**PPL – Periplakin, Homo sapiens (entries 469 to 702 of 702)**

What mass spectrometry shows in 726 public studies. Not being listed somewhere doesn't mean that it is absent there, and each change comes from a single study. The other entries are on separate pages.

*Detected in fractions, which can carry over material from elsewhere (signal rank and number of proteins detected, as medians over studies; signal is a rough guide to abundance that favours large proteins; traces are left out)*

  retina, RIPA buffer extract	no. 1100 of 4600 (1 study)
  Huh7 cells, cytoplasm	no. 1500 of 5700 (1 study)

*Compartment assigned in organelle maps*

  nucleus (UniProt gives cell junction and desmosome)	NCI-H1568 cells, NCI-H1975 cells
  chromatin	CFBE41o- cells
  plasma membrane	liver

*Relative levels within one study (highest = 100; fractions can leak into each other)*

  esophagus cancer cell lines 100, upper aerodigestive tract cancer cell lines 95, pancreas cancer cell lines 66, endometrium cancer cell lines 61, down to soft tissue cancer cell lines 9
  HCC70 cells 100, MCF7 cells 62, HCC1937 cells 61, SK-BR-3 cells 54, down to BT-549 cells 25
  HCC38 cells 100, MCF7 cells 96, BT-20 cells 96, HCC1143 cells 81, down to CAL-51 cells 35
  HCC1937 cells 100, SUM185PE cells 96, HCC1599 cells 51, MDA-MB-231 cells 46, down to HCC2157 cells 23
  induced pluripotent stem cells 100, embryoid bodies 81, foreskin fibroblasts 55
  HT-29 cells 100, induced pluripotent stem cells 20, RKO cells 6
  embryoid bodies 100, embryonic stem cells 44, foreskin fibroblasts 36
  epidermis 100, subcutis 45, dermis 24, stratum corneum 17
  SU.86.86 cells 100, TT cells 23, COR-L24 cells 8, KYSE-270 cells 7
  lung alveoli 100, fibroblastic foci 8, mature scar 4
  CAL-33 cells 100, HEK293T cells 7, Jurkat cells 6, SK-N-AS cells 6
  skull 100, vertebra 48
  stromal vascular fraction 100, white adipose tissue 41, adipocytes 7
  HCT116 cells 100, RPE1 cells 7, HEK293T cells 6, U2OS cells 5
  SNU-387 cells 100, HLE cells 33, HuH-6 cells 18, HLF cells 18, down to HuH-1 cells 1
  MCF7 cells 100, A431 cells 51, NCI-H1975 cells 14, NCI-H2030 cells 8
  pancreatic cancer cell lines culture medium 100, colorectal cancer cell lines culture medium 82, cancer-associated fibroblasts culture medium 58, lung cancer cell lines culture medium 43
  SW1990 cells 100, Panc 10.05 cells 56, HPAC cells 55, PANC-1 cells 37, down to MIA PaCa-2 cells 2
  MCF7 cells 100, HepG2 cells 28, LNCaP cells 1, GAMG cells 1, down to K562 cells 1
  SNU-387 cells 100, HLE cells 34, Huh-6 cells 19, HLF cells 18, down to HuH-1 cells 1
  NCI-H1437 cells culture medium 100, NCI-H1975 cells culture medium 51, NCI-H23 cells culture medium 17
  PANC-1 cells 100, PANC-1 and stellate cell co-culture 42
  CaOV3 cells 100, NIH:OVCAR-3 cells 90, KURAMOCHI cells 54, SK-OV-3 cells 29, down to JHOC-5 cells 11
  MCF10A cells 100, MDA-MB-231 cells 14, BT-549 cells 2

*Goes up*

  gefitinib (48 h) vs untreated, both with control siRNA [human A431 epidermoid carcinoma cells]: 1.5x (n=3)
  gefitinib (48 h) vs untreated, both with BCL6 siRNA [human A431 epidermoid carcinoma cells]: 1.5x (n=3)
  bleomycin (60 ug/mL, 72 h) vs DMSO control [human A549 lung adenocarcinoma cells]: 1.7x (n=5)
  dexamethasone (1 µM, 48 h) vs untreated [human A549 lung adenocarcinoma cells]: 6.3x (n=4)
  about 26 weeks vs about 20 weeks of gestation [albumin-depleted amniotic fluid from pregnant women]: 1.5x (n=7)
  about 31-33 weeks vs about 20 weeks of gestation [albumin-depleted amniotic fluid from pregnant women]: 2x (n=7)
  about 31-33 weeks vs about 26 weeks of gestation [albumin-depleted amniotic fluid from pregnant women]: 1.3x (n=7)
  osteogenic induction for 14 days vs growth medium (day 0), mock control cells [human ASC/TERT1 adipose-derived mesenchymal stem cells carrying an empty vector]: 3.7x (n=3)
  osteogenic induction for 14 days vs growth medium (day 0), control shRNA cells [human ASC/TERT1 adipose-derived mesenchymal stem cells carrying a control shRNA vector]: 11x (n=3)
  DZNep vs vehicle, mock-infected [primary normal human bronchial epithelial cells (NHBE) grown in culture]: 1.5x (n=6)
  p62 knockdown vs control shRNA [cultured human cancer cells carrying mutant p53 R273H]: 1.8x (n=2)
  p53 and p62 double knockdown vs control shRNA [cultured human cancer cells carrying mutant p53 R273H]: 1.7x (n=2)
  FBL knockdown vs scrambled control, 48 h [cultured human cells]: 1.4x (n=3)
  FBL knockdown vs scrambled control, 96 h [cultured human cells]: 1.6x (n=3)
  conversion into adipocyte-like cells vs non-converted fibroblasts [normal human dermal fibroblasts cultured in vitro]: 25x (n=6)
  embryoid body differentiation vs undifferentiated stem cells [embryoid bodies differentiated from human HS980 embryonic stem cells vs human HS980 embryonic stem cells]: 2.3x (n=3)
  neoplastic parenchyma vs histologically healthy acinar parenchyma [microdissected parenchymal regions of pancreas from pancreatic ductal adenocarcinoma patients]: 2x (n=9)
  5 µM FRB44 vs untreated [patient-derived GNS166 glioma stem cells cultured as adherent neural stem cell cultures]: 1.7x (n=4)
  5 µM FRB56 vs untreated [patient-derived GNS166 glioma stem cells cultured as adherent neural stem cell cultures]: 1.8x (n=4)
  hydrocortisone (2.75 µM, 48 h) vs vehicle [human H1944 lung adenocarcinoma cells grown after hormone deprivation]: quantified only in hydrocortisone (n=3)
  gefitinib-resistant HCC827/GR vs parental HCC827 [human HCC827 lung adenocarcinoma cells]: 3.3x (n=3)
  20 µM berberine vs DMSO control [human HCT116 colon cancer cells]: 2.4x (n=3, technical repeats)
  40 µM berberine vs DMSO control [human HCT116 colon cancer cells]: 2.8x (n=3, technical repeats)
  ATP5F1B knockout vs wild type [human HEK293 cells]: quantified only in ATP5F1B KO (n=3)
  hypoxia (1% O2, 1 week) vs normoxia (21% O2) [human HEK293 wild-type cells]: 2.2x (n=3)
  high-dose deoxynivalenol vs DMSO vehicle [differentiated human HepaRG hepatocyte-like cells]: 1.7x (n=4)
  acetaminophen vs DMSO vehicle [human HepG2 hepatoma cells]: 1.6x (n=3)
  PHD2 and GSTP1 double knockout vs control [human HT29 colorectal cancer cells]: 2.2x (n=3)
  25 µM mitragynine (24 h) vs DMSO vehicle [human HT-29 colorectal adenocarcinoma cells]: 1.8x (n=5)
  50 µM mitragynine (24 h) vs DMSO vehicle [human HT-29 colorectal adenocarcinoma cells]: 1.9x (n=5)
  10 µM DUBTAC A1 (48 h) vs DMSO [human Huh7 cells]: 1.5x (n=3)
  replicative senescent vs proliferative, both ATP-supplemented [NP-40-soluble fraction of human IMR90 lung fibroblasts]: 1.7x (n=4)
  serum starvation (0.01% FBS, 1 day) vs complete medium [proliferative early-passage human IMR90 lung fibroblasts]: quantified only in Starvation (n=3)
  induced hepatocytes vs iPSCs, both control [induced hepatocytes differentiated from human iPSCs in culture vs human induced pluripotent stem cells]: 6.1x (n=5)
  iPSC-derived endothelial cells (day 21) vs undifferentiated iPSCs [human iPSC-derived endothelial cells vs human induced pluripotent stem cells]: 2.7x (n=3)
  day 17 of differentiation vs day 0 [human induced pluripotent stem cells differentiated into keratinocytes in culture]: 23x (n=5)
  day 4 of differentiation vs day 0 iPSCs [human Ff-I01 iPSCs differentiated into hepatocyte-like cells in 2D culture]: 1.5x (n=2)
  day 7 of differentiation vs day 0 iPSCs [human Ff-I01 iPSCs differentiated into hepatocyte-like cells in 2D culture]: 2.8x (n=3)
  day 9 of differentiation vs day 0 iPSCs [human Ff-I01 iPSCs differentiated into hepatocyte-like cells in 2D culture]: 3.7x (n=3)
  day 11 of differentiation vs day 0 iPSCs [human Ff-I01 iPSCs differentiated into hepatocyte-like cells in 2D culture]: 4.9x (n=3); this study has 3 more such comparisons
  apical-out suspension culture vs Matrigel culture, both in differentiation medium for 6 days [human jejunal enteroids derived from adult stem cells]: 2.4x (n=4)
  PUM2 siRNA vs non-targeting siRNA [human KGN granulosa tumor cells]: 1.6x (n=3)
  differentiation day 1 (24 h) vs proliferating myoblasts (day -1) [immortalized human KM155C25 skeletal muscle satellite cells]: 2.2x (n=3)
  differentiation day 2 (48 h) vs proliferating myoblasts (day -1) [immortalized human KM155C25 skeletal muscle satellite cells]: 3.7x (n=3)
  differentiation day 3 (72 h) vs proliferating myoblasts (day -1) [immortalized human KM155C25 skeletal muscle satellite cells]: 3.3x (n=3)
  differentiation day 4 (96 h) vs proliferating myoblasts (day -1) [immortalized human KM155C25 skeletal muscle satellite cells]: 2.6x (n=3)
  A-83-01 vs no inhibitor, both with TGFb [human LX2 hepatic stellate cells]: 4.8x (n=3)
  FGF2 (24 h) vs control [human MCF-7 breast cancer cells]: 1.8x (n=3)
  FGF4 (24 h) vs control [human MCF-7 breast cancer cells]: 1.5x (n=3)
  STARD7 shRNA knockdown vs control shRNA [human MCF7 breast cancer cells]: 2.1x (n=3)
  CD44 siRNA knockdown vs control [human MDA-MB-231 breast cancer cells]: 1.6x (n=3)
  day 2 vs day 0 of adipogenic induction, no inhibitor [human mesenchymal stem cells during induced adipogenic differentiation]: 2.9x (n=3)
  10 nM crenolanib plus 50 nM HPI-1 vs DMSO control [extracellular vesicles secreted by human MOLM-14 acute myeloid leukemia cells]: 1.6x (n=3)
  day 10 vs day 1 of differentiation, without IGF1 [primary human myotubes differentiated in culture from skeletal muscle myoblasts in serum-free medium]: 3.9x (n=4)
  CDS2 knockout vs control sgRNA [human NCI-H2030 lung cancer cells]: 1.7x (n=4)
  RMC-7977 (24 h) vs DMSO [human PANC-1 pancreatic cancer cells]: 2x (n=3)
  RMC-7977 (168 h) vs DMSO [human PANC-1 pancreatic cancer cells]: 4.2x (n=3)
  pancreatic ductal adenocarcinoma vs normal [formalin-fixed paraffin-embedded pancreas tissue from people]: 17x (n=9)
  day 59 duct-like organoids vs day 13 pancreatic progenitors [pancreatic cells differentiated in vitro from human embryonic stem cell line HUES8]: 2.2x (n=3)
  500 nM brequinar (7 days) vs DMSO [human PaTu-8902 pancreatic cancer cells]: 2.4x (n=3)
  5 uM brequinar (7 days) vs DMSO [human PaTu-8902 pancreatic cancer cells]: 3.8x (n=3)
  5 uM brequinar (24 h) vs DMSO [human PaTu-8988T pancreatic cancer cells]: 1.3x (n=3)
  β-boswellic acid (50 µM, 48 h) vs untreated [human PC-3 prostate cancer cells]: 2.5x (n=3)
  day 3 vs day 0 of neuronal induction, 3D culture [human ReNcell neural stem cells differentiated into neurons]: 3.1x (n=2)
  day 8 vs day 0 of neuronal induction, 3D culture [human ReNcell neural stem cells differentiated into neurons]: 3.6x (n=2)
  48 h after enzymatic dissociation vs undissociated monolayer [human induced pluripotent stem cell-derived retinal pigment epithelium monolayers]: 1.4x (n=3)
  FT671 vs DMSO, undifferentiated [human SH-SY5Y neuroblastoma cells]: quantified only in Undiff FT671 (n=3)
  500 nM decitabine vs untreated [human SKOV3-IP1 ovarian cancer cells]: 1.9x (n=3)
  hypoxia vs normoxia, both at pH 6.4 [human SW1222 colorectal cancer cells]: 2.1x (n=3)
  acidic pH 6.4 vs pH 7.4, both in hypoxia [human SW1222 colorectal cancer cells]: 2.4x (n=3)
  oxaliplatin vs untreated, both with scramble siRNA [human SW620 colorectal cancer cells]: 17x (n=3)
  oxaliplatin vs untreated, both with OGT knockdown [human SW620 colorectal cancer cells]: 14x (n=3)
  2% DMSO vs N2B27 medium without DMSO [human naive pluripotent stem cells differentiated in 2D culture toward trophectoderm]: 2.6x
  1 nM R1881 for 14 h vs DMSO [human VCaP prostate cancer cells after 2 days in hormone-deprived medium]: 1.8x (n=3)
  1 nM R1881 for 28 h vs DMSO [human VCaP prostate cancer cells after 2 days in hormone-deprived medium]: 2.3x (n=3)
  etoposide-resistant WERI-ETOR vs parental WERI-RB1 [human WERI-RB1 retinoblastoma cells]: 2.8x (n=5)

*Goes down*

  22Rv1 prostate cancer cells vs benign RWPE-1 cells, both in MEM [human 22Rv1 prostate cancer cells vs human RWPE-1 benign prostate epithelial cells]: 5.2x (n=3)
  adrenocortical tumour vs normal adrenal tissue [adrenal gland tissue from children]: 1.5x (n=32)
  adipogenic differentiation (14 days) vs undifferentiated [human bone marrow-derived mesenchymal stromal cells expanded in culture]: 2.4x (n=5)
  triple-negative breast tumor vs matched adjacent non-tumor tissue [surgically resected breast tissue from patients with triple-negative breast cancer]: 2x (n=9)
  BT-549 triple-negative breast cancer cells vs non-tumorigenic MCF-10A cells [human BT-549 breast cancer cells vs human MCF-10A breast epithelial cells]: 53x (n=9)
  oral squamous cell carcinoma vs normal-looking adjacent mucosa [buccal mucosa tissue of human patients]: 24x (n=4)
  colon tumour vs non-tumour mucosa [extracellular vesicles isolated from the interstitium of human colon tissue]: 1.9x (n=10)
  cortical organoids (IDMA medium) vs undifferentiated iPSCs [10-week cortical organoids differentiated from human induced pluripotent stem cells vs human induced pluripotent stem cells (UCLiOO017-A-1 line)]: quantified only in iPSC (n=3)
  covalent PIN1 inhibitor CL41 vs DMSO [cultured human cells]: 1.5x (n=2)
  active eosinophilic esophagitis vs controls without active disease [esophageal biopsies from people]: 2.4x (n=15)
  Barrett's esophagus vs normal esophagus [esophageal biopsies from humans]: 27x (n=5)
  eosinophilic esophagitis vs healthy control [esophageal epithelial biopsies from adults]: 2.1x (n=10)
  invasive carcinoma vs FOXJ1-negative epithelium [laser-microdissected epithelial cells from human fallopian tube lesions and high-grade serous carcinoma]: 1.7x (n=6)
  V8 protease (24 h) vs vehicle control [culture medium of human HaCaT keratinocytes]: 3.4x (n=5)
  indisulam (24 h) vs DMSO [human HCT116 cells]: 1.7x (n=6)
  non-peripartum cardiomyopathy vs healthy donors [left ventricular myocardium of adult women]: 1.7x (n=4)
  PNPLA3-I148M vs wild-type PNPLA3, both treated with oleic acid for 16 h [human Hep3B hepatoma cells with endogenous PNPLA3 (HiBiT-tagged)]: 1.3x (n=8)
  Ngn2-induced neurons (18 days) vs hiPSCs [human hiPSC-derived Ngn2-induced neurons vs human hiPSCs]: 3.8x (n=2)
  day 1 vs day 0 of neuronal differentiation [H9 human embryonic stem cells differentiating into induced neurons by NGN2 induction]: 1.8x (n=2)
  day 2 vs day 0 of neuronal differentiation [H9 human embryonic stem cells differentiating into induced neurons by NGN2 induction]: 3.7x (n=2)
  day 4 vs day 0 of neuronal differentiation [H9 human embryonic stem cells differentiating into induced neurons by NGN2 induction]: 14x (n=2)
  day 6 vs day 0 of neuronal differentiation [H9 human embryonic stem cells differentiating into induced neurons by NGN2 induction]: 24x (n=2); this study has 3 more such comparisons
  iPSC 201B7 vs parental dermal fibroblasts [human induced pluripotent stem cells 201B7 vs human dermal fibroblasts HDF1388 in culture]: 13x (n=3)
  lesional psoriasis skin vs healthy control skin [laser-microdissected inner epidermis (excluding stratum corneum) of human skin biopsies]: 1.6x (n=8)
  passage 0 vs day 17 of differentiation [human induced pluripotent stem cells differentiated into keratinocytes in culture]: 2.7x (n=5)
  day 3 of neuronal differentiation vs undifferentiated iPSCs [human KOLF2.1J iPSCs differentiated into neurons in culture]: 1.7x (n=5)
  day 28 of neuronal differentiation vs undifferentiated iPSCs [human KOLF2.1J iPSCs differentiated into neurons in culture]: 1.9x (n=5)
  basal-out suspension culture vs Matrigel culture, both in differentiation medium for 6 days [human jejunal enteroids derived from adult stem cells]: 2.8x (n=4)
  erdafitinib-resistant vs parental [human JMSU1 bladder cancer cells]: 2.2x (n=3)
  day 34 vs day 22 of differentiation [kidney organoids differentiated from human induced pluripotent stem cells]: 2.7x (n=3)
  hepatocellular carcinoma tumor vs adjacent non-tumor tissue [liver tissue from patients with hepatocellular carcinoma]: 3.1x (n=124)
  hepatocellular carcinoma vs intrahepatic cholangiocarcinoma on normal liver [fresh-frozen tumour tissue from patients with liver or bile duct cancers]: 2.2x (n=6)
  hepatocellular carcinoma tumor vs matched adjacent non-tumor tissue [liver tissue of hepatocellular carcinoma patients]: 10x (n=8)
  lymphocyte-rich hepatocellular carcinoma vs adjacent normal tissue [formalin-fixed paraffin-embedded liver tissue from patients with hepatocellular carcinoma]: 3.1x (n=13)
  severe alcohol-related hepatitis vs healthy liver [RIPA-insoluble protein fraction of human liver tissue]: 13x (n=11)
  LNCaP prostate cancer cells vs benign RWPE-1 cells, both in MEM [human LNCaP prostate cancer cells vs human RWPE-1 benign prostate epithelial cells]: 3.7x (n=3)
  idiopathic pulmonary fibrosis vs control [lung tissue biopsies from adult patients]: 1.7x (n=11)
  lung tumor vs normal tumor-adjacent tissue [lung tissue of non-small cell lung cancer patients]: 3.2x (n=25)
  fibrotic uninvolved airways vs non-fibrotic control airways [airway cells laser-microdissected from human lung tissue sections]: 1.5x (n=6)
  fibrotic honeycomb airways vs non-fibrotic control airways [airway cells laser-microdissected from human lung tissue sections]: 1.8x (n=6)
  large cell neuroendocrine carcinoma vs adenocarcinoma [early-stage non-small cell lung cancer tumours]: 1.8x (n=10)
  TGFb vs serum-free medium alone [human LX2 hepatic stellate cells]: 1.7x (n=3)
  TGF-β1 vs untreated [human LX-2 hepatic stellate cell line lysates]: 2.9x (n=6)
  doxycycline-induced expanded PABPN1 (Ala16) vs vehicle [soluble nuclear fraction of human MB135 myoblasts with inducible PABPN1 Ala16]: 1.7x (n=3)
  TGF-β1 (10 days) vs untreated [human MCF10A cells]: 4.9x (n=2)
  actinomycin D (18 h) vs untreated [human MDA-MB-231 breast cancer cells]: 2.5x (n=5)
  CX-5461 (18 h) vs untreated [human MDA-MB-231 breast cancer cells]: 2.3x (n=5)
  BMH-21 (18 h) vs untreated [human MDA-MB-231 breast cancer cells]: 1.6x (n=5)
  MDA-MB-231 triple-negative breast cancer cells vs non-tumorigenic MCF-10A cells [human MDA-MB-231 breast cancer cells vs human MCF-10A breast epithelial cells]: 7.1x (n=9)
  IGF1 supplementation vs none, day 5 of differentiation [primary human myotubes differentiated in culture from skeletal muscle myoblasts in serum-free medium]: 4.2x (n=4)
  IGF1 supplementation vs none, day 7 of differentiation [primary human myotubes differentiated in culture from skeletal muscle myoblasts in serum-free medium]: 4.2x (n=4)
  IGF1 supplementation vs none, day 9 of differentiation [primary human myotubes differentiated in culture from skeletal muscle myoblasts in serum-free medium]: 6.1x (n=4)
  IGF1 supplementation vs none, day 10 of differentiation [primary human myotubes differentiated in culture from skeletal muscle myoblasts in serum-free medium]: 7.5x (n=4)
  IFN-γ (24 h) vs no IFN-γ, both with negative control siRNA [human NCI-H1944 lung adenocarcinoma cells]: 1.3x (n=3)
  TGF-beta (24 h) vs unstimulated [human NCI-H1975 lung carcinoma cells]: 4.4x (n=3)
  PC3 prostate cancer cells vs benign RWPE-1 cells, both in MEM [human PC3 prostate cancer cells vs human RWPE-1 benign prostate epithelial cells]: 3.5x (n=3)
  palbociclib alone (enlarged) vs palbociclib plus Torin1 for 6 days [human RPE1 cells arrested in G1 with palbociclib]: 2.7x (n=3)
  enlarged cells vs contact-inhibited cells, both in palbociclib for 6 days [human RPE1 cells arrested in G1 with palbociclib]: 5.6x (n=3)
  rosiglitazone vs DMSO (4 days) [in vitro differentiated human SGBS adipocytes]: 2.8x (n=4)
  10 µM TBBPA vs DMSO (4 days) [in vitro differentiated human SGBS adipocytes]: 2x (n=4)
  10 µM TBBPS vs DMSO (4 days) [in vitro differentiated human SGBS adipocytes]: 3.5x (n=4)
  10 µM TCBPS vs DMSO (4 days) [in vitro differentiated human SGBS adipocytes]: 2.5x (n=4); this study has 4 more such comparisons
  keloid scar vs adjacent normal skin [normal skin tissue adjacent to keloid scars from patients]: 2.3x (n=6)
  2 days after wounding vs 1 day after wounding [full-thickness skin biopsies from leg wounds of healthy older adults]: 1.4x (n=14)
  7 days after wounding vs 1 day after wounding [full-thickness skin biopsies from leg wounds of healthy older adults]: 1.9x (n=14)
  FGF7 for 72 h vs untreated, wild type [human T47D breast cancer cells]: 1.5x (n=3)
  TBXT-inhibiting DARPin D4 vs control DARPin E3_5, both with non-targeting sgRNA [human UM-Chor1 chordoma cells expressing Cas9]: 2.9x (n=3)
  TBXT-inhibiting DARPin D4 vs control DARPin E3_5, both with IGFBP3 knockout [human UM-Chor1 chordoma cells expressing Cas9]: 2.2x (n=3)

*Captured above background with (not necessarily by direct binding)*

  CAR-BirA BioID vs control construct [streptavidin pull-downs from human 16HBE bronchial epithelial cells]: quantified only in CAR-BirA (n=4)
  anti-PP4C vs IgG, control shRNA [immunoprecipitates from human 59M ovarian cancer cells]: quantified only in ctrl PP4C IP (n=3)
  RPN11-tag pull-down vs untagged wild-type control, both crosslinked [streptavidin pull-downs from human HCT116 cells]: 5x (n=2)
  TRIM24 pull-down vs IgG [RIME pull-downs from human MCF-7 cells]: 9.5x (n=4)
  IRF9-TurboID vs TurboID-GFP, both with IFN-α2 for 120 min [streptavidin pull-downs of biotinylated proteins from human MRC-5/hTERT lung fibroblasts expressing TurboID fusions]: quantified only in IRF9 120 min (n=3)
  anti-BOLL pull-down vs IgG control pull-down [immunoprecipitates from oocyte-like cells differentiated from human H9 embryonic stem cells with BMP4 and BOLL overexpression]: 2x (n=2)
  Flag-Tet2CD pull-down vs empty vector pull-down [anti-FLAG pull-downs from human SW480 colon cancer cells]: 2.3x (n=3, technical repeats)

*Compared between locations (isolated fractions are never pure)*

  primary adipocytes vs stromal vascular fraction [Homo sapiens]: 14x lower (n=7)
  nucleus vs cytosol, resting cells [Homo sapiens CD4+ T cells]: 3.1x higher (n=3)
  cultured fibroblasts vs cultured keratinocytes [Homo sapiens]: 13x lower (n=5)
  fibroblastic focus vs adjacent alveoli [Homo sapiens]: 12x lower (n=6)
  fibroblastic foci vs IPF alveoli [laser-capture microdissected formalin-fixed lung tissue from humans]: 2.5x lower (n=12)
  fibroblasts vs iPSCs [Homo sapiens]: 1.8x lower (n=3)
  nuclear vs cytoplasmic fraction, mock-infected [Homo sapiens foreskin fibroblasts]: 1.9x higher (n=3)
  tumor cell regions vs cancer-associated fibroblast regions [Homo sapiens]: 2.2x higher (n=3)
  HCT116 vs HCT15 cells, both with BSA vehicle [Homo sapiens]: 2.5x lower (n=6)
  hepatic stellate cells vs hepatocytes [Homo sapiens]: 450x lower (n=3)
  HLE cells vs PH5CH hepatocytes [Homo sapiens]: 6.2x higher (n=3)
  HT-29 cells vs iPSCs [Homo sapiens]: 4.9x higher (n=3)
  KURAMOCHI vs OVSAHO cells [Homo sapiens]: 3x higher (n=6)
  KURAMOCHI vs NIHOVCAR3 cells [Homo sapiens]: 1.7x lower (n=6)
  KURAMOCHI vs CAOV3 cells [Homo sapiens]: 1.9x lower (n=6)
  liver sinusoidal endothelial cells vs hepatocytes [Homo sapiens]: quantified only in Hepatocytes (n=3)
  MCF-7 vs HEK293 cells [Homo sapiens]: 17x higher (n=3)
  stroma vs tumor epithelium [Homo sapiens]: 35x lower (n=15)
  RKO cells vs iPSCs [Homo sapiens]: 3.5x lower (n=3)
  SCC-25 cells vs HSC-6 cells [Homo sapiens]: 12x lower (n=3)
  skull vs pelvis [Homo sapiens]: 3.6x higher (n=15)
  skull vs vertebra [Homo sapiens]: 2x higher (n=15)
  tumor cell compartment vs stroma compartment, primary tumor [Homo sapiens]: 8.9x higher (n=12)
  subacromial bursa vs supraspinatus tendon [Homo sapiens]: 2.4x higher (n=7)
  fibroblast-like synoviocytes vs mesenchymal stromal cells [Homo sapiens]: 18x higher (n=5)
  whole adipose tissue vs stromal vascular fraction [Homo sapiens]: 2.4x lower (n=7)

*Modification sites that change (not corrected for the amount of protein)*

  S14 phosphorylation (O60437): 10% serum (10 min) vs untreated [human cardiac myocytes (HCM) in culture]: 1.8x lower (n=4)
  S14 phosphorylation (O60437): MRTX1257 (72 h) vs DMSO [human NCI-H358 lung cancer cells]: 1.9x higher (n=4)
  S14 phosphorylation (O60437): 10% serum (10 min) vs untreated [human HaCaT cells]: 1.7x lower (n=4)
  S14 phosphorylation (O60437): 2 µM rosiglitazone vs solvent control [differentiated human SGBS adipocytes at day 12]: 4x lower (n=4)
  S14 phosphorylation (O60437): differentiated adipocytes (solvent) vs preadipocytes [differentiated human SGBS adipocytes at day 12 vs human SGBS preadipocytes]: quantified only in solvent (n=4)
  S14 phosphorylation (O60437): 1 day vs 0 min of differentiation [human pluripotent stem cells differentiating into cerebral organoids]: 2x lower (n=4)
  S14 phosphorylation (O60437): 4 days vs 0 min of differentiation [human pluripotent stem cells differentiating into cerebral organoids]: 3.3x lower (n=4)
  S14 phosphorylation (O60437): 8 days vs 0 min of differentiation [human pluripotent stem cells differentiating into cerebral organoids]: 3.4x lower (n=4)
  S14 phosphorylation (O60437): MRTX1257 (72 h) vs DMSO [human SW837 colorectal cancer cells]: 2.2x higher (n=4)
  S1657 phosphorylation (O60437): hypoxia and glucose deprivation vs normoxia and glucose-replete [human 5637 bladder cancer cells]: 2.2x higher (n=3)
  S1657 phosphorylation (O60437): 10% serum (10 min) vs untreated [human cardiac myocytes (HCM) in culture]: 3.7x higher (n=4)
  S1657 phosphorylation (O60437): vvDD-IL2 vaccinia virus infection vs mock [human PANC-1 pancreatic carcinoma cells]: 1.8x higher (n=4)
  S1657 phosphorylation (O60437): 2 µM rosiglitazone vs solvent control [differentiated human SGBS adipocytes at day 12]: 3.7x lower (n=4)
  S1657 phosphorylation (O60437): differentiated adipocytes (solvent) vs preadipocytes [differentiated human SGBS adipocytes at day 12 vs human SGBS preadipocytes]: 10x higher (n=4)
  S1657 phosphorylation (O60437): LB-100 (4 µM, 12 h) vs untreated [human SW-480 colorectal adenocarcinoma cells]: 1.9x higher (n=4)
  S667 phosphorylation (O60437): 10% serum (10 min) vs untreated [human BT-474 cells]: 6.9x lower (n=4)
  S830 phosphorylation (O60437): MRTX1257 (72 h) vs DMSO [human SW837 colorectal cancer cells]: 1.4x higher (n=4)
  S887 phosphorylation (O60437): 10% serum (10 min) vs untreated [human cardiac myocytes (HCM) in culture]: 11x higher (n=4)
  S887 phosphorylation (O60437): 10% serum (10 min) vs untreated [human DLD-1 cells]: 2.4x higher (n=4)
  S887 phosphorylation (O60437): tamoxifen-resistant (TAMR) vs parental, both serum-starved and unstimulated [human MCF7 breast cancer cells]: 8.5x higher (n=3)
  S887 phosphorylation (O60437): 10% serum (10 min) vs untreated [human ML-1 cells]: 2.6x higher (n=4)
  S887 phosphorylation (O60437): vvDD-IL2 vaccinia virus infection vs mock [human PANC-1 pancreatic carcinoma cells]: 2.1x higher (n=4)
  S887 phosphorylation (O60437): 2 µM rosiglitazone vs solvent control [differentiated human SGBS adipocytes at day 12]: 6.5x lower (n=4)
  S949 phosphorylation (O60437): 10% serum (10 min) vs untreated [human HaCaT cells]: 1.7x higher (n=4)
  T1731 phosphorylation (O60437): 10% serum (10 min) vs untreated [human DLD-1 cells]: 7x lower (n=4)
  Y1270 phosphotyrosine (O60437): ETC-159 (56 h) vs vehicle [orthotopic xenograft tumours of human HPAF-II pancreatic cancer cells in NSG mice]: 2.2x higher (n=5)
  Y13 phosphorylation (O60437): MRTX1257 (24 h) vs DMSO [human SW837 colorectal cancer cells]: 1.4x higher (n=4)
  Y13 phosphorylation (O60437): MRTX1257 (72 h) vs DMSO [human SW837 colorectal cancer cells]: 2x higher (n=4)